# Proteins captured by a sterculic acid click probe in mouse DC2.4 dendritic cells

Sterculic acid is a natural fatty acid related to oleic acid. Its strained cyclopropene ring reacts with tetrazines in an inverse electron-demand Diels-Alder reaction, so it can serve as a bioorthogonal lipid probe. Mouse DC2.4 dendritic cells were fed sterculic acid or DMSO vehicle. Lysate proteins were then reacted with biotin-tetrazine and captured on streptavidin beads, so the vehicle pull-downs show background binding.

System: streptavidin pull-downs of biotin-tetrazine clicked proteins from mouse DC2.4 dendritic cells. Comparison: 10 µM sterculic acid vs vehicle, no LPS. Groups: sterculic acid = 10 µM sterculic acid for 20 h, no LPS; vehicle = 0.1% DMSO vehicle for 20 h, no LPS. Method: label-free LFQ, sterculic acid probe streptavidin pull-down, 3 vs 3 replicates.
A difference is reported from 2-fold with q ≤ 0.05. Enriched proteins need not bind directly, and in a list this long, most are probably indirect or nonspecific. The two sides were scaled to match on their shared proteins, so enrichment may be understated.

Of 2949 proteins tested, 196 were enriched.

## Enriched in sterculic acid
- Pafah1b3 Platelet-activating factor acetylhydrolase IB subunit alpha1	23×
- Sri Sorcin	22×
- Fbxl8 F-box/LRR-repeat protein 8	21×
- Smpdl3b Acid sphingomyelinase-like phosphodiesterase 3b	13×
- Psmd5 26S proteasome non-ATPase regulatory subunit 5	10×
- S100a11 Protein S100-A11	8.4×
- Ccdc93 Coiled-coil domain-containing protein 93	7.9×
- Napa Alpha-soluble NSF attachment protein	7.5×
- Ndufs8 NADH dehydrogenase [ubiquinone] iron-sulfur protein 8, mitochondrial	7×
- Kpna6 Importin subunit alpha-7	6.8×
- Rp2 Protein XRP2	6.7×
- Stam Signal transducing adapter molecule 1	6.4×
- Anp32e Acidic leucine-rich nuclear phosphoprotein 32 family member E	6.3×
- Spryd7 SPRY domain-containing protein 7	6×
- Kiaa2013 Uncharacterized protein KIAA2013	5.2×
- Commd3 COMM domain-containing protein 3	5.1×
- Cox5b Cytochrome c oxidase subunit 5B, mitochondrial	4.9×
- Mad2l1bp MAD2L1-binding protein	4.7×
- Trappc3 Trafficking protein particle complex subunit 3	4.6×
- Sgta Small glutamine-rich tetratricopeptide repeat-containing protein alpha	4.6×
- Rnh1 Ribonuclease inhibitor	4.5×
- Eif3k Eukaryotic translation initiation factor 3 subunit K	4.3×
- Lamtor1 Ragulator complex protein LAMTOR1	4.3×
- Bst2 Bone marrow stromal antigen 2	4.1×
- Kpna3 Importin subunit alpha-4	4.1×
- Hgh1 Protein HGH1 homolog	4.1×
- Erh Enhancer of rudimentary homolog	4×
- Psmg3 Proteasome assembly chaperone 3	4×
- Casp7 Caspase-7	3.9×
- Vta1 Vacuolar protein sorting-associated protein VTA1 homolog	3.9×
- S100a4 Protein S100-A4	3.9×
- Grpel2 GrpE protein homolog 2, mitochondrial	3.9×
- Q91WE4 UPF0729 protein C18orf32 homolog	3.9×
- Grcc10 Protein C10	3.7×
- Mtf2 Metal-response element-binding transcription factor 2	3.7×
- Mvk Mevalonate kinase	3.7×
- Snap23 Synaptosomal-associated protein 23	3.7×
- Ccdc51 Mitochondrial potassium channel	3.7×
- Rap1gds1 Rap1 GTPase-GDP dissociation stimulator 1	3.6×
- Cln3 Battenin	3.6×
- Hspbp1 Hsp70-binding protein 1	3.4×
- Renbp N-acylglucosamine 2-epimerase	3.4×
- Tagln2 Transgelin-2	3.3×
- Nxn Nucleoredoxin	3.3×
- Ncbp2 Nuclear cap-binding protein subunit 2	3.3×
- Itpa Inosine triphosphate pyrophosphatase	3.3×
- Anxa7 Annexin A7	3.3×
- Gtf2h3 General transcription factor IIH subunit 3	3.3×
- Ntmt1 N-terminal Xaa-Pro-Lys N-methyltransferase 1	3.3×
- Tmem201 Transmembrane protein 201	3.2×
- Kpna1 Importin subunit alpha-5	3.2×
- Pgls 6-phosphogluconolactonase	3.2×
- Dck Deoxycytidine kinase	3.2×
- Cyrib CYFIP-related Rac1 interactor B	3.2×
- S100a10 Protein S100-A10	3.1×
- Pgm2l1 Glucose 1,6-bisphosphate synthase	3.1×
- Rplp1 Large ribosomal subunit protein P1	3×
- Exosc5 Exosome complex component RRP46	3×
- Ywhaq 14-3-3 protein theta	3×
- Gmppb Mannose-1-phosphate guanylyltransferase catalytic subunit beta	3×
- Lrrc25 Leucine-rich repeat-containing protein 25	3×
- Galk2 N-acetylgalactosamine kinase	3×
- Brd4 Bromodomain-containing protein 4	3×
- Rgs14 Regulator of G-protein signaling 14	3×
- Brox BRO1 domain-containing protein BROX	3×
- Idh3a Isocitrate dehydrogenase [NAD] subunit alpha, mitochondrial	2.9×
- Armc8 Armadillo repeat-containing protein 8	2.9×
- Ptrhd1 Putative peptidyl-tRNA hydrolase PTRHD1	2.9×
- Prim1 DNA primase small subunit	2.9×
- Qki KH domain-containing RNA-binding protein QKI	2.9×
- Mavs Mitochondrial antiviral-signaling protein	2.9×
- Prpsap1 Phosphoribosyl pyrophosphate synthase-associated protein 1	2.9×
- Bhlhe41 Class E basic helix-loop-helix protein 41	2.9×
- Mapre1 Microtubule-associated protein RP/EB family member 1	2.9×
- Suclg2 Succinate--CoA ligase [GDP-forming] subunit beta, mitochondrial	2.9×
- Ppp2r1a Serine/threonine-protein phosphatase 2A 65 kDa regulatory subunit A alpha isoform	2.8×
- Atp6v1h V-type proton ATPase subunit H	2.8×
- Saal1 Protein SAAL1	2.8×
- Tomm34 Mitochondrial import receptor subunit TOM34	2.8×
- Cox6b1 Cytochrome c oxidase subunit 6B1	2.8×
- Gltp Glycolipid transfer protein	2.8×
- Sh3glb1 Endophilin-B1	2.8×
- Ptpa Serine/threonine-protein phosphatase 2A activator	2.7×
- Eif2b2 Translation initiation factor eIF2B subunit beta	2.7×
- Rnaset2b/Rnaset2a Ribonuclease T2-B	2.7×
- Cand1 Cullin-associated NEDD8-dissociated protein 1	2.7×
- Hectd1 E3 ubiquitin-protein ligase HECTD1	2.7×
- Ywhab 14-3-3 protein beta/alpha	2.7×
- Lancl1 Glutathione S-transferase LANCL1	2.7×
- Api5 Apoptosis inhibitor 5	2.7×
- Tmem164 Transmembrane protein 164	2.7×
- Dph5 Diphthine methyl ester synthase	2.7×
- Npepl1 Probable aminopeptidase NPEPL1	2.7×
- Stam2 Signal transducing adapter molecule 2	2.7×
- Ncf1 Neutrophil cytosol factor 1	2.7×
- Ipo5 Importin-5	2.6×
- Sh3glb2 Endophilin-B2	2.6×
- Thumpd1 THUMP domain-containing protein 1	2.6×
- Sdhd Succinate dehydrogenase [ubiquinone] cytochrome b small subunit, mitochondrial	2.6×
- Nceh1 Neutral cholesterol ester hydrolase 1	2.6×
- Snu13 NHP2-like protein 1	2.6×
- Pde2a cGMP-dependent 3',5'-cyclic phosphodiesterase	2.6×
- Acad8 Isobutyryl-CoA dehydrogenase, mitochondrial	2.6×
- Mlec Malectin	2.6×
- Tmem176b Transmembrane protein 176B	2.6×
- Armc6 Armadillo repeat-containing protein 6	2.6×
- Gtf2b Transcription initiation factor IIB	2.6×
- Bag6 Large proline-rich protein BAG6	2.5×
- Commd9 COMM domain-containing protein 9	2.5×
- Lat2 Linker for activation of T-cells family member 2	2.5×
- Dynll1 Dynein light chain 1, cytoplasmic	2.5×
- Rfc4 Replication factor C subunit 4	2.4×
- Pafah1b2 Platelet-activating factor acetylhydrolase IB subunit alpha2	2.4×
- Yipf5 Protein YIPF5	2.4×
- Clic1 Chloride intracellular channel protein 1	2.4×
- Ppp2r5e Serine/threonine-protein phosphatase 2A 56 kDa regulatory subunit epsilon isoform	2.4×
- Spcs2 Signal peptidase complex subunit 2	2.4×
- Polr1b DNA-directed RNA polymerase I subunit RPA2	2.4×
- Gins1 DNA replication complex GINS protein PSF1	2.4×
- Nup50 Nuclear pore complex protein Nup50	2.4×
- Plaa Phospholipase A-2-activating protein	2.4×
- Cdc37l1 Hsp90 co-chaperone Cdc37-like 1	2.4×
- Rab31 Ras-related protein Rab-31	2.4×
- Pex3 Peroxisomal biogenesis factor 3	2.4×
- Eci1 Enoyl-CoA delta isomerase 1, mitochondrial	2.3×
- Abhd17b Alpha/beta hydrolase domain-containing protein 17B	2.3×
- Gpd1l Glycerol-3-phosphate dehydrogenase 1-like protein	2.3×
- Lipe Hormone-sensitive lipase	2.3×
- Ascc2 Activating signal cointegrator 1 complex subunit 2	2.3×
- Dennd10 DENN domain-containing protein 10	2.3×
- Cul5 Cullin-5	2.3×
- Noc2l Nucleolar complex protein 2 homolog	2.3×
- Osbpl11 Oxysterol-binding protein-related protein 11	2.3×
- Mrpl39 Large ribosomal subunit protein mL39	2.3×
- Mis12 Protein MIS12 homolog	2.3×
- Eci2 Enoyl-CoA delta isomerase 2	2.3×
- Kdm2a Lysine-specific demethylase 2A	2.3×
- Casp8 Caspase-8	2.2×
- Dnajc7 DnaJ homolog subfamily C member 7	2.2×
- Gnaq Guanine nucleotide-binding protein G(q) subunit alpha	2.2×
- Atg4a Cysteine protease ATG4A	2.2×
- Nt5c3b 7-methylguanosine phosphate-specific 5'-nucleotidase	2.2×
- Vat1 Synaptic vesicle membrane protein VAT-1 homolog	2.2×
- Chm Rab proteins geranylgeranyltransferase component A 1	2.2×
- Tmem97 Sigma intracellular receptor 2	2.2×
- Tgm2 Protein-glutamine gamma-glutamyltransferase 2	2.2×
- Cdipt CDP-diacylglycerol--inositol 3-phosphatidyltransferase	2.2×
- Spr Sepiapterin reductase	2.2×
- Map1s Microtubule-associated protein 1S	2.2×
- Sugt1 Protein SGT1 homolog	2.2×
- Vdac2 Non-selective voltage-gated ion channel VDAC2	2.2×
- Hk3 Hexokinase-3	2.2×
- Cdk5 Cyclin-dependent kinase 5	2.1×
- Fbxo22 F-box only protein 22	2.1×
- Eif3j1/Eif3j2 Eukaryotic translation initiation factor 3 subunit J-A	2.1×
- Mau2 MAU2 chromatid cohesion factor homolog	2.1×
- Eif3e Eukaryotic translation initiation factor 3 subunit E	2.1×
- Nop9 Nucleolar protein 9	2.1×
- Ap5z1 AP-5 complex subunit zeta-1	2.1×
- Get3 ATPase GET3	2.1×
- Gps1 COP9 signalosome complex subunit 1	2.1×
- Anp32b Acidic leucine-rich nuclear phosphoprotein 32 family member B	2.1×
- Eif3m Eukaryotic translation initiation factor 3 subunit M	2.1×
- Supv3l1 ATP-dependent RNA helicase SUPV3L1, mitochondrial	2.1×
- Eif2b5 Translation initiation factor eIF2B subunit epsilon	2.1×
- Carnmt1 Carnosine N-methyltransferase	2.1×
- Tal1 T-cell acute lymphocytic leukemia protein 1 homolog	2.1×
- Etfa Electron transfer flavoprotein subunit alpha, mitochondrial	2.1×
- Brat1 Integrator complex assembly factor BRAT1	2.1×
- Gk Glycerol kinase	2.1×
- Ash2l Set1/Ash2 histone methyltransferase complex subunit ASH2	2.1×
- Clcn5 H(+)/Cl(-) exchange transporter 5	2.1×
- Dsn1 Kinetochore-associated protein DSN1 homolog	2.1×
- Uba1 Ubiquitin-like modifier-activating enzyme 1	2.1×
- Ctnnbl1 Beta-catenin-like protein 1	2.1×
- Pcna Proliferating cell nuclear antigen	2.1×
- Rxrb Retinoic acid receptor RXR-beta	2.1×
- Vps28 Vacuolar protein sorting-associated protein 28 homolog	2×
- Lnpk Endoplasmic reticulum junction formation protein lunapark	2×
- Tnfaip8 Tumor necrosis factor alpha-induced protein 8	2×
- Mepce 7SK snRNA methylphosphate capping enzyme	2×
- Aldh9a1 4-trimethylaminobutyraldehyde dehydrogenase	2×
- Dpm3 Dolichol-phosphate mannosyltransferase subunit 3	2×
- Cyb5b Cytochrome b5 type B	2×
- Ccnh Cyclin-H	2×
- Fdxr NADPH:adrenodoxin oxidoreductase, mitochondrial	2×
- Camk1 Calcium/calmodulin-dependent protein kinase type 1	2×
- Galk1 Galactokinase	2×
- Prune1 Exopolyphosphatase PRUNE1	2×
- Tom1l2 TOM1-like protein 2	2×
- Vkorc1l1 Vitamin K epoxide reductase complex subunit 1-like protein 1	2×
- Heatr3 HEAT repeat-containing protein 3	2×
- Kpnb1 Importin subunit beta-1	2×
- Crlf3 Cytokine receptor-like factor 3	2×
- Ppp2cb Serine/threonine-protein phosphatase 2A catalytic subunit beta isoform	2×

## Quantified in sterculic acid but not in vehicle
- Otud6b Deubiquitinase OTUD6B	3/3 replicates